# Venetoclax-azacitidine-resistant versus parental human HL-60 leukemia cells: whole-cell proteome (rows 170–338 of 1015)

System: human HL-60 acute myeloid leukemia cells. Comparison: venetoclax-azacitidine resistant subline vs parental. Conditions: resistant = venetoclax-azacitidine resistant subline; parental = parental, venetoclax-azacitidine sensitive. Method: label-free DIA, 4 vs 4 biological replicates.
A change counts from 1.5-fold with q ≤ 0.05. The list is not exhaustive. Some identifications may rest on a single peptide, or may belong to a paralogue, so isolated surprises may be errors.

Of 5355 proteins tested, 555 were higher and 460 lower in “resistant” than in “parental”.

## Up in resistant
- ACAD8 – Isobutyryl-CoA dehydrogenase, mitochondrial [Q9UKU7]: 3.6×
- RHOC – Rho-related GTP-binding protein RhoC [P08134]: 3.6×
- SNX27 – Sorting nexin-27 [Q96L92]: 3.6×
- SERPINH1 – Serpin H1 [P50454]: 3.6×
- TNFAIP2 – Tumor necrosis factor alpha-induced protein 2 [Q03169]: 3.6×
- SQOR – Sulfide:quinone oxidoreductase, mitochondrial [Q9Y6N5]: 3.5×
- CD82 – CD82 antigen [P27701]: 3.5×
- GALM – Galactose mutarotase [Q96C23]: 3.4×
- ECHS1 – Enoyl-CoA hydratase, mitochondrial [P30084]: 3.4×
- CORO1B – Coronin-1B [Q9BR76]: 3.4×
- CTSB – Cathepsin B [P07858]: 3.3×
- VCL – Vinculin [P18206]: 3.2×
- CKB – Creatine kinase B-type [P12277]: 3.2×
- LACTB – Serine beta-lactamase-like protein LACTB, mitochondrial [P83111]: 3.2×
- ERAP2 – Endoplasmic reticulum aminopeptidase 2 [Q6P179]: 3.1×
- HMGA2 – High mobility group protein HMGI-C [P52926]: 3.1×
- AACS – Acetoacetyl-CoA synthetase [Q86V21]: 3.1×
- TNFAIP8L2 – Tumor necrosis factor alpha-induced protein 8-like protein 2 [Q6P589]: 3.1×
- TPMT – Thiopurine S-methyltransferase [P51580]: 3.1×
- HLA-H – Putative HLA class I histocompatibility antigen, alpha chain H [P01893]: 3.1×
- GM2A – Ganglioside GM2 activator [P17900]: 3.1×
- GAMT – Guanidinoacetate N-methyltransferase [Q14353]: 3.1×
- HDAC4 – Histone deacetylase 4 [P56524]: 3.1×
- ARSB – Arylsulfatase B [P15848]: 3.1×
- CYBB – NADPH oxidase 2 [P04839]: 3×
- ATPAF2 – ATP synthase mitochondrial F1 complex assembly factor 2 [Q8N5M1]: 3×
- ARF1 – ADP-ribosylation factor 1 [P84077]: 3×
- ALDOC – Fructose-bisphosphate aldolase C [P09972]: 3×
- UBXN2A – UBX domain-containing protein 2A [P68543]: 2.9×
- ALKBH7 – Alpha-ketoglutarate-dependent dioxygenase alkB homolog 7, mitochondrial [Q9BT30]: 2.9×
- AFDN – Afadin [P55196]: 2.8×
- ACSS2 – Acetyl-coenzyme A synthetase, cytoplasmic [Q9NR19]: 2.8×
- ERAP1 – Endoplasmic reticulum aminopeptidase 1 [Q9NZ08]: 2.8×
- APBB1IP – Amyloid beta A4 precursor protein-binding family B member 1-interacting protein [Q7Z5R6]: 2.8×
- BCKDHA – 2-oxoisovalerate dehydrogenase subunit alpha, mitochondrial [P12694]: 2.7×
- ANPEP – Aminopeptidase N [P15144]: 2.7×
- SPTAN1 – Spectrin alpha chain, non-erythrocytic 1 [Q13813]: 2.7×
- PGPEP1 – Pyroglutamyl-peptidase 1 [Q9NXJ5]: 2.7×
- G6PD – Glucose-6-phosphate 1-dehydrogenase [P11413]: 2.7×
- SLC44A1 – Choline transporter-like protein 1 [Q8WWI5]: 2.7×
- PCYOX1 – Prenylcysteine oxidase 1 [Q9UHG3]: 2.7×
- TLE4 – Transducin-like enhancer protein 4 [Q04727]: 2.6×
- LIMA1 – LIM domain and actin-binding protein 1 [Q9UHB6]: 2.6×
- RAB5B – Ras-related protein Rab-5B [P61020]: 2.6×
- GUSB – Beta-glucuronidase [P08236]: 2.6×
- ANXA4 – Annexin A4 [P09525]: 2.6×
- OAS3 – 2'-5'-oligoadenylate synthase 3 [Q9Y6K5]: 2.6×
- MAGEA4 – Melanoma-associated antigen 4 [P43358]: 2.6×
- RAB4B – Ras-related protein Rab-4B [P61018]: 2.6×
- ECI2 – Enoyl-CoA delta isomerase 2 [O75521]: 2.6×
- BLVRB – Flavin reductase (NADPH) [P30043]: 2.5×
- CTBS – Di-N-acetylchitobiase [Q01459]: 2.5×
- UBA7 – Ubiquitin-like modifier-activating enzyme 7 [P41226]: 2.5×
- ACO1 – Cytoplasmic aconitate hydratase [P21399]: 2.5×
- RALB – Ras-related protein Ral-B [P11234]: 2.5×
- XYLT2 – Xylosyltransferase 2 [Q9H1B5]: 2.5×
- ALDH6A1 – Methylmalonate-semialdehyde/malonate-semialdehyde dehydrogenase [acylating], mitochondrial [Q02252]: 2.5×
- ATF2 – Cyclic AMP-dependent transcription factor ATF-2 [P15336]: 2.5×
- GATM – Glycine amidinotransferase, mitochondrial [P50440]: 2.5×
- MCCC1 – Methylcrotonoyl-CoA carboxylase subunit alpha, mitochondrial [Q96RQ3]: 2.5×
- LGALS1 – Galectin-1 [P09382]: 2.5×
- XRN2 – 5'-3' exoribonuclease 2 [Q9H0D6]: 2.5×
- MCEE – Methylmalonyl-CoA epimerase, mitochondrial [Q96PE7]: 2.4×
- ITGB2 – Integrin beta-2 [P05107]: 2.4×
- PGM2L1 – Glucose 1,6-bisphosphate synthase [Q6PCE3]: 2.4×
- PRCP – Lysosomal Pro-X carboxypeptidase [P42785]: 2.4×
- GLIPR2 – Golgi-associated plant pathogenesis-related protein 1 [Q9H4G4]: 2.4×
- ACAA2 – 3-ketoacyl-CoA thiolase, mitochondrial [P42765]: 2.4×
- PPIP5K2 – Inositol hexakisphosphate and diphosphoinositol-pentakisphosphate kinase 2 [O43314]: 2.4×
- COMTD1 – Catechol O-methyltransferase domain-containing protein 1 [Q86VU5]: 2.4×
- ANXA3 – Annexin A3 [P12429]: 2.4×
- GLRX – Glutaredoxin-1 [P35754]: 2.4×
- SLC25A4 – ADP/ATP translocase 1 [P12235]: 2.4×
- RCSD1 – CapZ-interacting protein [Q6JBY9]: 2.4×
- HIBADH – 3-hydroxyisobutyrate dehydrogenase, mitochondrial [P31937]: 2.4×
- ISOC1 – Isochorismatase domain-containing protein 1 [Q96CN7]: 2.3×
- PTRH1 – Peptidyl-tRNA hydrolase [Q86Y79]: 2.3×
- MAPK3 – Mitogen-activated protein kinase 3 [P27361]: 2.3×
- ELANE – Neutrophil elastase [P08246]: 2.3×
- FHL3 – Four and a half LIM domains protein 3 [Q13643]: 2.3×
- MXRA7 – Matrix-remodeling-associated protein 7 [P84157]: 2.3×
- UBE2L6 – Ubiquitin/ISG15-conjugating enzyme E2 L6 [O14933]: 2.3×
- ACP2 – Lysosomal acid phosphatase [P11117]: 2.3×
- PI4KB – Phosphatidylinositol 4-kinase beta [Q9UBF8]: 2.3×

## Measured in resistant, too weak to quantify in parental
- PACS1 – Phosphofurin acidic cluster sorting protein 1 [Q6VY07]: 4/4 replicates

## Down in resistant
- SAMD1 – Sterile alpha motif domain-containing protein 1 [Q6SPF0]: 3×
- SSBP4 – Single-stranded DNA-binding protein 4 [Q9BWG4]: 2.9×
- ZBTB17 – Zinc finger and BTB domain-containing protein 17 [Q13105]: 2.9×
- RAVER1 – Ribonucleoprotein PTB-binding 1 [Q8IY67]: 2.9×
- MATK – Megakaryocyte-associated tyrosine-protein kinase [P42679]: 2.9×
- MAZ – Myc-associated zinc finger protein [P56270]: 2.8×
- GNB1L – Guanine nucleotide-binding protein subunit beta-like protein 1 [Q9BYB4]: 2.8×
- MARCKS – Myristoylated alanine-rich C-kinase substrate [P29966]: 2.8×
- GRAMD4 – GRAM domain-containing protein 4 [Q6IC98]: 2.8×
- MBP – Myelin basic protein [P02686]: 2.7×
- SMG7 – Nonsense-mediated mRNA decay factor SMG7 [Q92540]: 2.7×
- C16orf54 – Transmembrane protein C16orf54 [Q6UWD8]: 2.7×
- LIMS1 – LIM and senescent cell antigen-like-containing domain protein 1 [P48059]: 2.7×
- SLC39A8 – Metal cation symporter ZIP8 [Q9C0K1]: 2.7×
- CTDP1 – RNA polymerase II subunit A C-terminal domain phosphatase [Q9Y5B0]: 2.7×
- PALD1 – Paladin [Q9ULE6]: 2.7×
- CYREN – Cell cycle regulator of non-homologous end joining [Q9BWK5]: 2.7×
- PSMB8 – Proteasome subunit beta type-8 [P28062]: 2.7×
- PRMT7 – Protein arginine N-methyltransferase 7 [Q9NVM4]: 2.7×
- FBRSL1 – Fibrosin-1-like protein [Q9HCM7]: 2.6×
- DHDDS – Dehydrodolichyl diphosphate synthase complex subunit DHDDS [Q86SQ9]: 2.6×
- METTL26 – Methyltransferase-like 26 [Q96S19]: 2.6×
- ADAM15 – Disintegrin and metalloproteinase domain-containing protein 15 [Q13444]: 2.6×
- AMPD2 – AMP deaminase 2 [Q01433]: 2.6×
- GFI1 – Zinc finger protein Gfi-1 [Q99684]: 2.6×
- NUP155 – Nuclear pore complex protein Nup155 [O75694]: 2.6×
- EMSY – BRCA2-interacting transcriptional repressor EMSY [Q7Z589]: 2.6×
- PPM1F – Protein phosphatase 1F [P49593]: 2.6×
- NXT2 – NTF2-related export protein 2 [Q9NPJ8]: 2.6×
- HGF – Hepatocyte growth factor [P14210]: 2.5×
- ZYX – Zyxin [Q15942]: 2.5×
- PAIP1 – Polyadenylate-binding protein-interacting protein 1 [Q9H074]: 2.5×
- TAF9 – Transcription initiation factor TFIID subunit 9 [Q16594]: 2.5×
- XPO6 – Exportin-6 [Q96QU8]: 2.5×
- JAG1 – Protein jagged-1 [P78504]: 2.5×
- CAPN15 – Calpain-15 [O75808]: 2.5×
- ARHGEF18 – Rho guanine nucleotide exchange factor 18 [Q6ZSZ5]: 2.5×
- BCLAF1 – Bcl-2-associated transcription factor 1 [Q9NYF8]: 2.5×
- MYEF2 – Myelin expression factor 2 [Q9P2K5]: 2.5×
- CDK6 – Cyclin-dependent kinase 6 [Q00534]: 2.5×
- ASNS – Asparagine synthetase [glutamine-hydrolyzing] [P08243]: 2.5×
- PKMYT1 – Membrane-associated tyrosine- and threonine-specific cdc2-inhibitory kinase [Q99640]: 2.5×
- SLFN11 – Schlafen family member 11 [Q7Z7L1]: 2.5×
- ANTXR2 – Anthrax toxin receptor 2 [P58335]: 2.5×
- PALM2AKAP2 – PALM2-AKAP2 fusion protein [Q9Y2D5]: 2.5×
- SFXN3 – Sideroflexin-3 [Q9BWM7]: 2.5×
- LYSMD2 – LysM and putative peptidoglycan-binding domain-containing protein 2 [Q8IV50]: 2.5×
- SCARB1 – Scavenger receptor class B member 1 [Q8WTV0]: 2.5×
- TFDP1 – Transcription factor Dp-1 [Q14186]: 2.4×
- GPT2 – Alanine aminotransferase 2 [Q8TD30]: 2.4×
- YY1 – Transcriptional repressor protein YY1 [P25490]: 2.4×
- MAP7D3 – MAP7 domain-containing protein 3 [Q8IWC1]: 2.4×
- BCL11A – BCL11 transcription factor A [Q9H165]: 2.4×
- GSPT1 – Eukaryotic peptide chain release factor GTP-binding subunit ERF3A [P15170]: 2.4×
- RCCD1 – RCC1 domain-containing protein 1 [A6NED2]: 2.4×
- IVNS1ABP – Influenza virus NS1A-binding protein [Q9Y6Y0]: 2.4×
- ARPC1A – Actin-related protein 2/3 complex subunit 1A [Q92747]: 2.4×
- TSEN15 – tRNA-splicing endonuclease subunit Sen15 [Q8WW01]: 2.3×
- ELF1 – ETS-related transcription factor Elf-1 [P32519]: 2.3×
- NAF1 – H/ACA ribonucleoprotein complex non-core subunit NAF1 [Q96HR8]: 2.3×
- MAP4K4 – Mitogen-activated protein kinase kinase kinase kinase 4 [O95819]: 2.3×
- NUP35 – Nucleoporin NUP35 [Q8NFH5]: 2.3×
- RNF149 – E3 ubiquitin-protein ligase RNF149 [Q8NC42]: 2.3×
- NXF3 – Nuclear RNA export factor 3 [Q9H4D5]: 2.3×
- SLC38A1 – Sodium-coupled neutral amino acid symporter 1 [Q9H2H9]: 2.3×
- IL27RA – Interleukin-27 receptor subunit alpha [Q6UWB1]: 2.3×
- JUNB – Transcription factor JunB [P17275]: 2.3×
- AMDHD2 – N-acetylglucosamine-6-phosphate deacetylase [Q9Y303]: 2.3×
- IMPDH1 – Inosine-5'-monophosphate dehydrogenase 1 [P20839]: 2.3×
- ABCF3 – ATP-binding cassette sub-family F member 3 [Q9NUQ8]: 2.2×
- DTWD1 – tRNA-uridine aminocarboxypropyltransferase 1 [Q8N5C7]: 2.2×
- NR2F2 – COUP transcription factor 2 [P24468]: 2.2×
- ASB6 – Ankyrin repeat and SOCS box protein 6 [Q9NWX5]: 2.2×
- DUT – Deoxyuridine 5'-triphosphate nucleotidohydrolase, mitochondrial [P33316]: 2.2×
- UCK2 – Uridine-cytidine kinase 2 [Q9BZX2]: 2.2×
- PTPRCAP – Protein tyrosine phosphatase receptor type C-associated protein [Q14761]: 2.2×
- CENPL – Centromere protein L [Q8N0S6]: 2.2×
- SLC3A2 – Amino acid transporter heavy chain SLC3A2 [P08195]: 2.2×
- MRPL57 – Large ribosomal subunit protein mL63 [Q9BQC6]: 2.2×
- SRCAP – Helicase SRCAP [Q6ZRS2]: 2.2×
- ANKRD22 – Ankyrin repeat domain-containing protein 22 [Q5VYY1]: 2.2×
- POLR2M – DNA-directed RNA polymerase II subunit GRINL1A, isoforms 4/5 [Q6EEV4]: 2.2×
- AGAP2 – Arf-GAP with GTPase, ANK repeat and PH domain-containing protein 2 [Q99490]: 2.2×
- NECTIN1 – Nectin-1 [Q15223]: 2.2×